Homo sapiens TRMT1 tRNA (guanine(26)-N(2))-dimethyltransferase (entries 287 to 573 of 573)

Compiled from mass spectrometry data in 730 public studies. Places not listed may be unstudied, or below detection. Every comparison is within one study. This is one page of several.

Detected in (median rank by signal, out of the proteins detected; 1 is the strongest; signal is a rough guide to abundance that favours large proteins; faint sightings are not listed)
* SH-SY5Y cells; no. 3600 of 8000 (10 studies, middle half 3200 to 4200)
* gastric cancer cell lines; no. 3500 of 7500 (1 study)
* hepatic stellate cells; no. 3200 of 6400 (1 study)
* colon organoids; no. 3500 of 7500 (1 study)
* jejunal enteroids; no. 3300 of 6700 (1 study)
* cancer-associated fibroblasts; no. 3300 of 6700 (2 studies, 3300 to 3400)
* KM12SM cells; no. 3300 of 6700 (1 study)
* Caco-2 cells (Homo sapiens with Severe acute respiratory syndrome coronavirus 2); no. 3000 of 5200 (3 studies, 2800 to 3400)
* DKFZ-BT40 cells; no. 3100 of 5600 (1 study)
* T47D cells; no. 2900 of 5200 (4 studies, 1400 to 3400)
* Caco-2 cells; no. 3000 of 5200 (5 studies, 2300 to 3400)
* differentiated neural progenitor cells; no. 3200 of 5900 (1 study)
* breast tumor; no. 2800 of 4600 (3 studies, 1700 to 3700)
* aortic endothelial cells; no. 3800 of 8600 (1 study)
* Calu-3 cells; no. 3600 of 7400 (2 studies, 3400 to 3800)
* HPAF-II cells; no. 2900 of 4900 (1 study)
* HBEC3-KT cells; no. 2800 of 4600 (1 study)
* colon; no. 3100 of 5600 (2 studies, 1700 to 4500)
* T24 cells; no. 3700 of 7700 (2 studies, 3400 to 3900)
* endothelial cells; no. 2700 of 4300 (1 study)
* iPSC-derived cardiomyocyte differentiation culture; no. 2800 of 4400 (1 study)
* ES-2 cells; no. 2900 of 4800 (1 study)
* Huh7 xenograft tumor (Homo sapiens with Mus musculus); no. 2800 of 4400 (1 study)
* HK-2 cells (Homo sapiens with Severe acute respiratory syndrome coronavirus 2); no. 2800 of 4300 (1 study)
* A549-ACE2 cells; no. 3200 of 5700 (2 studies, 2400 to 3900)
* induced neurons; no. 3700 of 7600 (3 studies, 3100 to 4100)
* iPSC-derived dopaminergic neurons; no. 4000 of 8800 (1 study)
* choroid plexus organoids; no. 3400 of 6300 (1 study)
* H441 cells; no. 3700 of 7700 (2 studies, 3700 to 3800)
* iPSC-derived macrophages; no. 4100 of 9100 (1 study)
* pancreatic neuroendocrine neoplasm; no. 3600 of 7000 (1 study)
* neural progenitor cells; no. 3700 of 7300 (3 studies, 3600 to 4100)
* SK-N-SH cells (Homo sapiens with Severe acute respiratory syndrome coronavirus 2); no. 2900 of 4600 (1 study)
* prostate cancer organoids; no. 3600 of 7100 (1 study)
* A549-ACE2 cells (Homo sapiens with Severe acute respiratory syndrome coronavirus 2); no. 3300 of 5700 (2 studies, 2400 to 4100)
* SK-OV-3 cells; no. 2700 of 3900 (1 study)
* HCT-15 cells; no. 3300 of 5900 (2 studies, 2600 to 4000)
* MDA-MB-231-LM2 cells; no. 3200 of 5600 (1 study)
* N/TERT keratinocytes; no. 3000 of 4700 (1 study)
* IGROV1 cells; no. 3100 of 5200 (1 study)
* HMC3 cells; no. 3900 of 8100 (2 studies, 3100 to 4600)
* Hs 578T cells; no. 3300 of 5600 (2 studies, 3100 to 3400)
* HPNE cells; no. 3000 of 4900 (1 study)
* Calu-3 cells (Homo sapiens with Severe acute respiratory syndrome coronavirus 2); no. 3700 of 7400 (3 studies, 3500 to 3900)
* A549 cells (Homo sapiens with Simian adenovirus Y25 with Severe acute respiratory syndrome coronavirus 2); no. 3500 of 6400 (1 study)
* CD4+ T cells; no. 3900 of 7700 (2 studies, 3600 to 4200)
* iPSC-derived myoblasts; no. 3300 of 5700 (1 study)
* EA.hy926 cells; no. 3900 of 7900 (2 studies, 3600 to 4300)
* Ewing sarcoma cells; no. 3800 of 7300 (1 study)
* prefrontal cortex; no. 4100 of 8500 (1 study)
* lung endothelial cells; no. 4100 of 8500 (1 study)
* RCC4 cells; no. 3500 of 6300 (1 study)
* HFF-1 cells (Homo sapiens with Human betaherpesvirus 5); no. 3200 of 5100 (1 study)
* PEO1 cells; no. 3500 of 6300 (1 study)
* skin tumor; no. 3600 of 6500 (1 study)
* VCaP cells; no. 3500 of 6300 (2 studies, 3400 to 3700)
* LS174T cells; no. 3500 of 6000 (1 study)
* peripheral blood leukemia cells; no. 3400 of 5600 (3 studies, 2900 to 3600)
* CaOV3 cells; no. 3200 of 5000 (1 study)
* blood outgrowth endothelial cells; no. 4100 of 8300 (1 study)
* Burkitt lymphoma tumor; no. 3100 of 4900 (1 study)
* induced hepatocytes; no. 3500 of 5900 (1 study)
* cerebral cortex; no. 3600 of 6200 (2 studies, 2700 to 4400)
* KM12 cells; no. 3400 of 5500 (2 studies, 2600 to 4100)
* iPSC-derived cardiomyocytes; no. 4300 of 8800 (2 studies, 4200 to 4400)
* BT-474 cells; no. 3500 of 5800 (4 studies, 2900 to 3900)
* coronary artery endothelial cells; no. 3200 of 4800 (1 study)
* patient-derived tumoroids; no. 3700 of 6600 (1 study)
* CD4+ CAR-T cells; no. 3300 of 5100 (1 study)
* WM239A cells; no. 3900 of 7200 (1 study)
* liver endothelial cells; no. 4300 of 8400 (1 study)
* iPSC-derived astrocytes (Homo sapiens with JC polyomavirus); no. 4000 of 7600 (1 study)
* mesangial cells; no. 3800 of 6800 (1 study)
* brain endothelial cells; no. 4300 of 8500 (1 study)
* lung adenocarcinoma cells; no. 3900 of 7100 (2 studies, 2200 to 5700)
* ovarian clear cell carcinoma cells; no. 3600 of 6100 (1 study)
* A549 cells; no. 4000 of 7500 (13 studies, middle half 3800 to 4200)
* mammary xenograft tumor (Homo sapiens with Mus musculus); no. 4200 of 8100 (1 study)
* pancreas; no. 3700 of 6200 (3 studies, 3200 to 4000)
* neurons; no. 3500 of 5800 (1 study)
* skin fibroblasts; no. 3500 of 5700 (3 studies, 2100 to 4700)
* MelJuSo cells; no. 3300 of 5000 (2 studies, 2000 to 4600)
* valve interstitial cells; no. 4100 of 7600 (1 study)
* cardiac organoids; no. 3300 of 5000 (2 studies, 2100 to 4600)
* brain; no. 3800 of 6300 (1 study)
* LX-2 cells; no. 4000 of 7300 (2 studies, 3900 to 4200)
* HUVEC-CS cells; no. 3700 of 5900 (1 study)
* double-positive cells; no. 3600 of 5800 (1 study)
* glioblastoma cells; no. 4100 of 7200 (3 studies, 3200 to 4400)
* COR-L24 cells; no. 4400 of 8500 (1 study)
* HPAC cells; no. 3800 of 6100 (1 study)
* astrocytes (Homo sapiens with Human immunodeficiency virus 1 with Severe acute respiratory syndrome coronavirus 2); no. 3600 of 5600 (1 study)
* kidney endothelial cells; no. 4500 of 8500 (1 study)
* HFF-1 cells; no. 4100 of 7200 (2 studies, 3600 to 4700)
* enteroids; no. 3900 of 6300 (1 study)
* brain organoids (Homo sapiens with Oropouche virus); no. 3500 of 5200 (1 study)
* naive T cells; no. 3600 of 5400 (1 study)
* intestinal epithelial cell monolayers; no. 3600 of 5500 (1 study)
* TT cells; no. 4400 of 8100 (1 study)
* iPSC-derived cardiac cells; no. 4100 of 6800 (1 study)
* AsPC-1 cells; no. 4100 of 6700 (1 study)
* breast; no. 4000 of 6600 (2 studies, 3000 to 5100)
* HFFF2 cells; no. 4100 of 6700 (1 study)
* memory T cells; no. 3700 of 5500 (1 study)
* Panc 10.05 cells; no. 3700 of 5500 (1 study)
* cardiac endothelial cells; no. 4600 of 8400 (1 study)
* HEL cells; no. 3700 of 5500 (1 study)
* A549 cells (Homo sapiens with Influenza A virus); no. 4700 of 8600 (1 study)
* hESC-derived organoids; no. 4300 of 7200 (1 study)
* DKFZ-BT66 cells; no. 3800 of 5700 (1 study)
* N/TERT-1 keratinocytes; no. 4200 of 6900 (1 study)
* HaCaT cells (Homo sapiens with Human alphaherpesvirus 1); no. 3900 of 5800 (1 study)
* endothelial colony forming cells; no. 4700 of 8300 (1 study)
* exocrine pancreas; no. 4200 of 6700 (1 study)
* DU145 cells; no. 4000 of 6000 (1 study)
* OV231 cells; no. 4400 of 7200 (1 study)
* Huh7 cells (Homo sapiens with SARS coronavirus); no. 4200 of 6500 (1 study)
* lung; no. 5200 of 9800 (2 studies, 4400 to 5900)
* MCF7 and T47D cells; no. 4500 of 7400 (1 study)
* EBC-1 cells; no. 4500 of 7100 (1 study)
* cervical squamous cell carcinoma cells; no. 4300 of 6300 (1 study)
* germinal vesicle oocytes; no. 4200 of 6000 (1 study)
* iPSC-derived neural cells; no. 4900 of 8300 (1 study)
* CD8+ CAR-T cells; no. 4300 of 6400 (1 study)
* articular chondrocytes; no. 4800 of 7200 (1 study)
* microglia; no. 4900 of 7200 (1 study)
* colorectal tumor; no. 5800 of 10000 (1 study)
* skin organoid epidermis; no. 4900 of 7100 (1 study)
* Merkel cell carcinoma xenograft tumor (Homo sapiens with Mus musculus); no. 6300 of 11000 (1 study)
* head and neck squamous cell carcinoma tumor; no. 6100 of 9200 (1 study)

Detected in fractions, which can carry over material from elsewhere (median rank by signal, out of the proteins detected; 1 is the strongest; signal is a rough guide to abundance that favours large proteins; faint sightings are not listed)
* HEK293T cells, gel filtration complex fractions; no. 350 of 1500 (1 study)
* MEG-01 cells, secretome; no. 630 of 2300 (1 study)
* IMR-90 cells, insoluble fraction; no. 1100 of 7300 (1 study)
* HEK293 cells, cytosol; no. 820 of 3500 (1 study)
* U2OS cells, nucleus; no. 830 of 3100 (1 study)
* naive pluripotent stem cells, chromatin; no. 1200 of 5600 (1 study)
* K562 cells, NP-40-soluble fraction; no. 1200 of 5400 (1 study)
* LAPC-4 cells, extracellular vesicles; no. 1600 of 5600 (1 study)
* HEK293F cells, cytoplasm; no. 1700 of 5700 (1 study)

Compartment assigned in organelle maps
* cytosol; U2OS cells, Flp-In 293 cells, THP-1 cells, CFBE41o- cells, A549 cells
* nucleus; NCI-H1568 cells, NCI-H1975 cells, NCI-H2009 cells, NCI-H727 cells
* nucleosol; HCC827 cells, MCF7 cells, NCI-H322 cells

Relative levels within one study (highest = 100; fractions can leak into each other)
* induced pluripotent stem cells 100, embryoid bodies 73, foreskin fibroblasts 49
* induced pluripotent stem cells 100, RKO cells 95, HT-29 cells 58
* UT-7 cells 100, SET-2 cells 79, KG-1a cells 64, OCI-AML5 cells 64, down to OCI-AML3 cells 23
* A375 cells 100, G-361 cells 63, SK-MEL-3 cells 61, RPMI-7951 cells 60, down to SK-MEL-1 cells 41
* KYSE-270 cells 100, SU.86.86 cells 83, COR-L24 cells 25, TT cells 23
* CAL-33 cells 100, HEK293T cells 85, SK-N-AS cells 79, Jurkat cells 43
* HCT116 cells 100, HEK293T cells 59, U2OS cells 52, RPE1 cells 46
* SNU-182 cells 100, HepG2 cells 86, Hep3B cells 76, HuH-1 cells 70, down to SNU-387 cells 36
* NCI-H1975 cells 100, NCI-H2030 cells 61, K562 cells 61, SK-MEL-147 cells 57, down to MCF7 cells 24
* PANC-1 cells 100, SW1990 cells 95, MIA PaCa-2 cells 95, HPAC cells 39, down to Panc 10.05 cells 34
* RKO cells 100, HEK293 cells 66, K562 cells 60, HepG2 cells 45, down to A549 cells 6
* SNU-182 cells 100, PH5CM-LTb1 cells 97, HepG2 cells 86, PH5CH-LTm cells 82, down to SNU-387 cells 35
* fractions of neural stem cells: cytosol 100, whole 72, nucleus 24
* MOLM-16 cells 100, K562 cells 36, NOMO-1 cells 26
* MCF10A cells 100, BT-549 cells 73, MDA-MB-231 cells 24
* fractions of MDA-MB-231 cells: small extracellular vesicles 100, motile vesicles 53, blebbisomes 37, large extracellular vesicles 33

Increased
* dBET6-resistant vs parental — human A1847 ovarian cancer cells — 1.9× (n=4)
* thalidomide-degrader-resistant vs parental — human A1847 ovarian cancer cells — 1.8× (n=4)
* HIV-1 and SARS-CoV-2 co-infection vs mock — primary human brain astrocytes cultured from healthy cortical tissue — 1.3× (n=3)
* EBV infection (2 days) vs uninfected — primary B cells isolated from human peripheral blood and cultured — 2.4× (n=3)
* EBV infection (4 days) vs uninfected — primary B cells isolated from human peripheral blood and cultured — 1.8× (n=3)
* EBV infection (7 days) vs uninfected — primary B cells isolated from human peripheral blood and cultured — 1.5× (n=3)
* CHIR99021 vs untreated — concentrated conditioned medium of human bone marrow-derived multipotent stromal cells cultured in serum-free medium — 2.8× (n=4)
* DZNep vs vehicle, SARS-CoV infected — primary normal human bronchial epithelial cells (NHBE) grown in culture — 1.5× (n=6)
* DZNep vs vehicle, SARS-CoV-2 infected — primary normal human bronchial epithelial cells (NHBE) grown in culture — 1.9× (n=6)
* 48 h after BCR stimulation vs before stimulation — primary chronic lymphocytic leukemia B cells from peripheral blood of patients, cultured ex vivo — 3.1× (n=6)
* 96 h after BCR stimulation vs before stimulation — primary chronic lymphocytic leukemia B cells from peripheral blood of patients, cultured ex vivo — 2.8× (n=6)
* invasive carcinoma vs FOXJ1-negative epithelium — laser-microdissected epithelial cells from human fallopian tube lesions and high-grade serous carcinoma — 1.9× (n=6)
* hypoxia (1% O2, 1 week) vs normoxia (21% O2) — human HEK293 wild-type cells — 2.6× (n=3)
* iPSC 201B7 vs parental dermal fibroblasts — human induced pluripotent stem cells 201B7 vs human dermal fibroblasts HDF1388 in culture — 3.1× (n=3)
* chronic BRAF-inhibitor resistant vs parental, both DMSO-treated — human K029A melanoma cells — 1.3× (n=3)
* imatinib-resistant ImR vs parental K562, both drug-free — human K562 chronic myeloid leukemia cells and their imatinib-resistant derivative ImR — 1.5× (n=4)
* hepatocellular carcinoma tumor vs adjacent non-tumor tissue — liver tissue from patients with hepatocellular carcinoma — 2.6× (n=124)
* stimulation (anti-CD3/CD28, IL-12, IL-18, 18 h) vs IL-2 only — IL-2 expanded human MAIT cells isolated from blood and cultured — 1.9× (n=4)
* doxycycline-induced expanded PABPN1 (Ala16) vs vehicle — cytosolic fraction of human MB135 myoblasts with inducible PABPN1 Ala16 — 1.6× (n=3)
* cisplatin-induced drug-resistant cells vs parental — single human PC3 prostate cancer cells — 2.1× (n=72)
* 12 h after enzymatic dissociation vs undissociated monolayer — human induced pluripotent stem cell-derived retinal pigment epithelium monolayers — 1.3× (n=3)
* 48 h after enzymatic dissociation vs undissociated monolayer — human induced pluripotent stem cell-derived retinal pigment epithelium monolayers — 1.4× (n=3)
* DYRK1A knockdown (doxycycline 72 h) vs same cells without doxycycline — human U251 glioblastoma cells carrying doxycycline-inducible shRNA — 1.6× (n=3)

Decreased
* 6 Gy irradiation (48 h) vs untreated, in PBRM1 knockout cells — human 1BR3-hTERT immortalized fibroblasts — 1.5× (n=2)
* 22Rv1 prostate cancer cells vs benign RWPE-1 cells, both in MEM — human 22Rv1 prostate cancer cells vs human RWPE-1 benign prostate epithelial cells — 1.9× (n=3)
* gefitinib (48 h) vs untreated, both with control siRNA — human A431 epidermoid carcinoma cells — 1.3× (n=3)
* osteogenic induction for 14 days vs growth medium (day 0), mock control cells — human ASC/TERT1 adipose-derived mesenchymal stem cells carrying an empty vector — 1.6× (n=3)
* 24 h after induction vs uninduced, both DMSO vehicle — chromatin fraction of human BLaER1 cells — 1.6× (n=3)
* adipogenic differentiation (14 days) vs undifferentiated — human bone marrow-derived mesenchymal stromal cells expanded in culture — quantified only in MSC (n=5)
* TWS119 (7 µmol/L) vs DMSO — chronically stimulated human primary CD8+ T cells expanded in culture — 1.8× (n=3)
* day 43 vs day 0 of differentiation — human cerebral organoids derived from stem cells — 1.5× (n=4)
* day 70 vs day 0 of differentiation — human cerebral organoids derived from stem cells — 1.7× (n=4)
* day 120 vs day 0 of differentiation — human cerebral organoids derived from stem cells — 1.6× (n=4)
* cortical organoids (IDMA medium) vs undifferentiated iPSCs — 10-week cortical organoids differentiated from human induced pluripotent stem cells vs human induced pluripotent stem cells (UCLiOO017-A-1 line) — 2.9× (n=3)
* STM METTL3 inhibitor vs DMSO — cultured human cells — 1.6× (n=4)
* embryoid bodies vs iPSCs — embryoid bodies differentiated from human hi12 iPSCs vs human hi12 induced pluripotent stem cells — 1.4× (n=3)
* embryoid body differentiation vs undifferentiated stem cells — embryoid bodies differentiated from human H9 embryonic stem cells vs human H9 embryonic stem cells — 1.4× (n=3)
* embryoid body differentiation vs undifferentiated stem cells — embryoid bodies differentiated from human HS980 embryonic stem cells vs human HS980 embryonic stem cells — 1.5× (n=3)
* MRPS27 knockout vs wild type — human HEK293 cells — 1.7× (n=4)
* chronic heat stress 39 °C for 4 days vs 37 °C, wild type — human HEK293T cells — 1.8× (n=3)
* chronic heat stress 39 °C for 4 days vs 37 °C, Hsp90β knockout — human HEK293T cells — 1.7× (n=3)
* cysteine-free medium vs complete medium (24 h) — human HEK293T cells — 1.6× (n=4)
* 14 days on 3D PDMS scaffolds vs day 0 — CD34-positive hematopoietic stem cells from mobilized peripheral blood of healthy donors, expanded in vitro — 1.5× (n=4)
* sodium butyrate (0.5 mM, 5 days) vs undifferentiated — human HL-60 clone 15 cells — 2.4× (n=4)
* sodium butyrate plus IL-5 (5 days) vs undifferentiated — human HL-60 clone 15 cells — 2.3× (n=4)
* LYN knockout vs wild type — secreted proteins in serum-free conditioned medium of human HS-5 bone marrow stromal cells — quantified only in LYN WT (n=3)
* day 7 vs day 0 of differentiation — human imBMEP-A immortalized bone marrow erythroid progenitor cells — 3.9× (n=8)
* DMAG-17 (3 days) vs untreated — proliferative early-passage human IMR90 lung fibroblasts — 1.5× (n=3)
* induced hepatocytes vs iPSCs, both control — induced hepatocytes differentiated from human iPSCs in culture vs human induced pluripotent stem cells — 2.7× (n=5)
* Ngn2-induced neurons (18 days) vs hiPSCs — human hiPSC-derived Ngn2-induced neurons vs human hiPSCs — 2.5× (n=2)
* differentiation time point 10 vs time point 1 — human iPSC-derived NGN2-induced glutamatergic neurons — 3.5× (n=2)
* day 2 vs day 0 of neuronal differentiation — H9 human embryonic stem cells differentiating into induced neurons by NGN2 induction — 2.1× (n=2)
* day 4 vs day 0 of neuronal differentiation — H9 human embryonic stem cells differentiating into induced neurons by NGN2 induction — 2.6× (n=2)
* day 6 vs day 0 of neuronal differentiation — H9 human embryonic stem cells differentiating into induced neurons by NGN2 induction — 2.6× (n=2)
* day 8 vs day 0 of neuronal differentiation — H9 human embryonic stem cells differentiating into induced neurons by NGN2 induction — 2.8× (n=2); this study has 2 more such comparisons
* 9 days of differentiation vs undifferentiated iPSCs — human iPSC-derived NGN2-induced glial-free excitatory neurons (igNeurons) differentiated from iPSCs — 6.4× (n=3)
* day 40 neurons vs undifferentiated iPSCs — human iPSC-derived NGN2-induced glial-free excitatory neurons (igNeurons) differentiated from iPSCs — 8.7× (n=3)
* day 7 of neuronal induction vs undifferentiated iPSCs — human iPSC-derived cells carrying doxycycline-inducible NGN2, cultured feeder-free — 2.9× (n=3)
* day 14 of neuronal induction vs undifferentiated iPSCs — human iPSC-derived cells carrying doxycycline-inducible NGN2, cultured feeder-free — 3.3× (n=3)
* day 17 of differentiation vs day 0 — human induced pluripotent stem cells differentiated into keratinocytes in culture — 2.6× (n=5)
* day 3 of neuronal differentiation vs undifferentiated iPSCs — human KOLF2.1J iPSCs differentiated into neurons in culture — 2.4× (n=5)
* day 7 of neuronal differentiation vs undifferentiated iPSCs — human KOLF2.1J iPSCs differentiated into neurons in culture — 4.6× (n=5)
* day 10 of neuronal differentiation vs undifferentiated iPSCs — human KOLF2.1J iPSCs differentiated into neurons in culture — 5.3× (n=5)
* day 14 of neuronal differentiation vs undifferentiated iPSCs — human KOLF2.1J iPSCs differentiated into neurons in culture — 4.5× (n=5); this study has 2 more such comparisons
* day 3 vs day 0 of doxycycline-induced NGN3 differentiation — human NGN3-inducible iPSC-derived neurons (NGN3m line) differentiated in culture — 2.5× (n=3)
* day 5 vs day 0 of doxycycline-induced NGN3 differentiation — human NGN3-inducible iPSC-derived neurons (NGN3m line) differentiated in culture — 3.6× (n=3)
* day 4 of differentiation vs day 0 iPSCs — human Ff-I01 iPSCs differentiated into hepatocyte-like cells in 2D culture — 1.4× (n=2)
* day 7 of differentiation vs day 0 iPSCs — human Ff-I01 iPSCs differentiated into hepatocyte-like cells in 2D culture — 1.5× (n=3)
* day 9 of differentiation vs day 0 iPSCs — human Ff-I01 iPSCs differentiated into hepatocyte-like cells in 2D culture — 2.3× (n=3)
* day 11 of differentiation vs day 0 iPSCs — human Ff-I01 iPSCs differentiated into hepatocyte-like cells in 2D culture — 3× (n=3); this study has 3 more such comparisons
* apical-out suspension culture vs Matrigel culture, both in differentiation medium for 6 days — human jejunal enteroids derived from adult stem cells — 3.4× (n=4)
* day 15 of differentiation vs day 0, wild type — human LUHMES cells differentiated towards neurons in culture — 3.4× (n=3)
* long-term estrogen-deprived (LTED) cells in their own estrogen-free medium vs parental cells in normal medium — human MCF7 breast cancer cells — 1.7× (n=3)
* long-term estrogen deprivation vs parental regular medium — human MCF7 breast cancer cells — 1.7× (n=3)
* palbociclib (7 days) vs DMSO, in serum-containing medium — human MDA-MB-231 breast cancer cells — 1.6× (n=2)
* MDA-MB-231 triple-negative breast cancer cells vs non-tumorigenic MCF-10A cells — human MDA-MB-231 breast cancer cells vs human MCF-10A breast epithelial cells — 3.8× (n=9)
* radioresistant vs parental (radiosensitive) — human MDA-MB-231 triple-negative breast cancer cells — 1.8× (n=3)
* PMA (96 h) vs untreated — human MO3.13 oligodendroglial cell line — 2.5× (n=3)
* IGF1 supplementation vs none, day 8 of differentiation — primary human myotubes differentiated in culture from skeletal muscle myoblasts in serum-free medium — 1.7× (n=4)
* RMC-7977 (168 h) vs DMSO — human PANC-1 pancreatic cancer cells — 1.7× (n=3)
* day 3 vs day 0 of neuronal induction, 2D culture — human ReNcell neural stem cells differentiated into neurons — 1.6× (n=2)
* day 8 vs day 0 of neuronal induction, 2D culture — human ReNcell neural stem cells differentiated into neurons — 1.7× (n=2)
* day 18 vs day 0 of neuronal induction, 2D culture — human ReNcell neural stem cells differentiated into neurons — 1.5× (n=2)
* day 18 vs day 0 of neuronal induction, 3D culture — human ReNcell neural stem cells differentiated into neurons — 1.5× (n=2)
* 2% DMSO vs N2B27 medium without DMSO — human naive pluripotent stem cells differentiated in 2D culture toward trophectoderm — 1.8×
* 10 µM L41 (72 h) vs untreated — human U251 glioblastoma cells — 1.8× (n=3)

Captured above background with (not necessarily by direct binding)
* 3xFLAG-AMBRA1 pull-down vs 3xFLAG alone, both with pevonedistat — anti-FLAG pull-downs from human BT-12 atypical teratoid rhabdoid tumor cells — 2.2× (n=5)
* 3xFLAG-AMBRA1 pull-down vs 3xFLAG alone, both with pevonedistat — anti-FLAG pull-downs from human BT-16 atypical teratoid rhabdoid tumor cells — 2.8× (n=5)
* 3xFLAG-AMBRA1 pull-down vs 3xFLAG alone, both with pevonedistat — anti-FLAG pull-downs from human CHLA-266 atypical teratoid rhabdoid tumor cells — quantified only in CHLA266 AMBRA1 inhibitor (n=5)
* BirA*-FTO pull-down vs NLS-BirA* — streptavidin BioID pull-downs from human HEK293 T-REx Flp-In cells — 2.2× (n=4)
* ADAR1 p150 EAA mutant bait vs GFP control bait, no interferon — tagged-bait pull-downs from human Flp-In T-REx 293 cells — 6.4× (n=3)
* MTS-APEX2 labelling pull-down vs negative control — streptavidin pull-downs of biotin-labelled proteins from human HEK293 cells expressing mitochondrial matrix-targeted APEX2 — quantified only in MTS-APEX2 (n=3)
* AMP-Rlig1 pull-down vs bead control, unstressed cells — pull-downs with recombinant AMP-Rlig1 from lysates of human HEK293 Rlig1-knockout cells vs pull-downs with beads alone from lysates of human HEK293 Rlig1-knockout cells — 15× (n=3)
* AMP-Rlig1 pull-down vs bead control, menadione-treated cells — pull-downs with recombinant AMP-Rlig1 from lysates of human HEK293 Rlig1-knockout cells vs pull-downs with beads alone from lysates of human HEK293 Rlig1-knockout cells — 4.2× (n=3)
* K57A-Rlig1 pull-down vs bead control, menadione-treated cells — pull-downs with recombinant K57A-Rlig1 from lysates of human HEK293 Rlig1-knockout cells vs pull-downs with beads alone from lysates of human HEK293 Rlig1-knockout cells — 2.7× (n=3)
* Flag-GNL3 pull-down vs Flag vector control pull-down — anti-Flag pull-downs from human HEK293 cells stably expressing Flag vector or Flag-GNL3 — quantified only in Flag-GNL3 (n=3)
* TwinStrep-AMPK alpha1 pull-down vs vector control pull-down — Strep affinity pull-downs from human HEK293T cells — 3.9× (n=3)
* ZBTB11-GFP pull-down vs GFP alone — anti-GFP chromatin pull-downs from human HEK293T cells with doxycycline-induced GFP-tagged protein — quantified only in ZBTB11-GFP (n=2)
* ZBTB7A-GFP pull-down vs GFP alone — anti-GFP chromatin pull-downs from human HEK293T cells with doxycycline-induced GFP-tagged protein — quantified only in ZBTB7A-GFP (n=2)
* APEX2-lamin A fusion vs free APEX2 — streptavidin pull-downs of biotinylated proteins from live human HEK293T cells expressing APEX2 constructs — 2.2× (n=4)
* anti-G9a pull-down vs control IgG pull-down — immunoprecipitates from human induced pluripotent stem cells — quantified only in G9a IP (n=3, technical repeats)
* MYB ChIP vs IgG ChIP, both DMSO-treated — ChIP pull-downs of crosslinked chromatin from human Jurkat cells — 4.8× (n=4)
* MYB ChIP vs IgG ChIP, both dTAG-treated — ChIP pull-downs of crosslinked chromatin from human Jurkat cells — 3.2× (n=4)
* Menin-GFP pull-down vs control agarose beads, VTP-50469 treated cells — nuclear extract pull-downs from human MV4-11 cells expressing doxycycline-induced Menin-GFP — quantified only in VTP Menin-GFP (n=3)
* TurboID-TRIM52 pull-down vs TurboID-EGFP pull-down, both with epoxomicin — streptavidin pull-downs of biotinylated proteins from human RKO cells expressing TurboID-TRIM52 vs streptavidin pull-downs of biotinylated proteins from human RKO cells expressing TurboID-EGFP — 3× (n=3)
* TurboID-TAp53β pull-down vs TurboID alone — streptavidin pull-downs from human U2OS Flp-In T-REx cells expressing TurboID fusions, induced with tetracycline for 24 h — quantified only in TAp53β (n=3)
* TurboID-Δ133p53β pull-down vs TurboID alone — streptavidin pull-downs from human U2OS Flp-In T-REx cells expressing TurboID fusions, induced with tetracycline for 24 h — quantified only in Δ133p53β (n=3)
* TurboID-Δ40p53α pull-down vs TurboID alone — streptavidin pull-downs from human U2OS Flp-In T-REx cells expressing TurboID fusions, induced with tetracycline for 24 h — quantified only in Δ40p53α (n=3)

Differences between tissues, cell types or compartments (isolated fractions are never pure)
* supermeres vs extracellular vesicle pellet, 2D culture — conditioned medium of human DiFi colorectal cancer cells — 6.3× lower (n=3)
* fibroblasts vs iPSCs — Homo sapiens — 2× lower (n=3)
* foreskin fibroblasts vs H9 embryonic stem cells — Homo sapiens — 1.4× lower (n=3)
* hepatic stellate cells vs hepatocytes — Homo sapiens — 3.7× higher (n=3)
* HepG2 cells vs PH5CH hepatocytes — Homo sapiens — 1.5× higher (n=3)
* HT-29 cells vs iPSCs — Homo sapiens — 1.7× lower (n=3)
* KURAMOCHI vs OVSAHO cells — Homo sapiens — 3.8× lower (n=6)
* liver sinusoidal endothelial cells vs hepatocytes — Homo sapiens — 5.1× higher (n=3)
* MCF-7 vs HEK293 cells — Homo sapiens — 2.8× lower (n=3)
* MoVes vs small EVs — extracellular vesicles from human MDA-MB-231 breast cancer cells — 1.8× lower (n=3)
* nucleus vs whole cell input — human neural stem cells — 2.9× lower (n=4)
* nucleus vs cytosol — human neural stem cells — 4× lower (n=4)
* SCC-25 cells vs HSC-6 cells — Homo sapiens — 8.6× higher (n=3)

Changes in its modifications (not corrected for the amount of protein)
* S120 phosphorylation (Q9NXH9): Salmonella infection (30 min) vs uninfected — human HCT116 cells — 2.1× higher (n=3)
* S625 phosphorylation (Q9NXH9): 10% serum (10 min) vs untreated — human cardiac myocytes (HCM) in culture — 4.4× lower (n=4)
* S625 phosphorylation (Q9NXH9): 10% serum (10 min) vs untreated — human DLD-1 cells — 2.5× lower (n=4)
* S625 phosphorylation (Q9NXH9): MRTX1257 (24 h) vs DMSO — human NCI-H358 lung cancer cells — 1.3× higher (n=4)
* S625 phosphorylation (Q9NXH9): 10% serum (10 min) vs untreated — human HaCaT cells — 1.7× lower (n=4)
* S625 phosphorylation (Q9NXH9): 2 µM rosiglitazone vs solvent control — differentiated human SGBS adipocytes at day 12 — 1.9× higher (n=4)
* T628 phosphorylation (Q9NXH9): MRTX1257 (24 h) vs DMSO — human NCI-H358 lung cancer cells — 1.4× lower (n=4)
* T646 phosphorylation (Q9NXH9): DYRK1B-SFB overexpression (doxycycline, 36 h) vs DYRK1B control line — human RPE1 epithelial cells — 1.4× higher (n=2)